Title: Plasma protease C1 inhibitor (SERPING1), Macaca mulatta

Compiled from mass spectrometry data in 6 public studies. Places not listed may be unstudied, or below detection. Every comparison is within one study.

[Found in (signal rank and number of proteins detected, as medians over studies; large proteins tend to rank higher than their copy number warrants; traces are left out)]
• seminal plasma [#28 of 1600 (1 study)]
• cerebrospinal fluid [#28 of 750 (1 study)]
• thyroid gland [#160 of 5000 (1 study)]
• aqueous humor [#48 of 170 (1 study)]
• femoral vein [#230 of 3300 (1 study)]
• carotid artery [#330 of 4500 (1 study)]
• femoral artery [#350 of 3500 (1 study)]
• aortic arch [#420 of 4800 (1 study)]
• ovary [#420 of 4400 (1 study)]
• skin of back [#500 of 5300 (1 study)]
• uterus [#500 of 4800 (1 study)]
• lung [#600 of 6200 (1 study)]
• adrenal gland [#650 of 7100 (1 study)]
• facial skin [#630 of 3400 (1 study)]
• cecum [#880 of 6500 (1 study)]
• stomach [#890 of 6600 (1 study)]
• kidney [#930 of 5900 (1 study)]
• fallopian tube [#1100 of 6400 (1 study)]
• thymus [#1200 of 6800 (1 study)]
• pituitary gland [#1300 of 7200 (1 study)]
• liver [#1200 of 4900 (1 study)]
• ileocecum [#1400 of 5300 (1 study)]
• pancreas [#1400 of 5300 (1 study)]
• heart [#1400 of 3300 (1 study)]
• duodenum [#2300 of 5900 (1 study)]
• spleen [#3200 of 6400 (1 study)]
• supramarginal gyrus [#3500 of 6200 (1 study)]
• hypothalamus [#3700 of 6100 (1 study)]
• superior temporal gyrus [#4000 of 6000 (1 study)]
• hippocampus [#4000 of 5800 (1 study)]

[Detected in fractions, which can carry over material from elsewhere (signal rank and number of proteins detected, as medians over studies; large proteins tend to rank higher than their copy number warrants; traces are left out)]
• amniotic fluid, depleted of abundant proteins [#22 of 1300 (1 study)]
• blood plasma, depleted of abundant proteins [#47 of 300 (1 study)]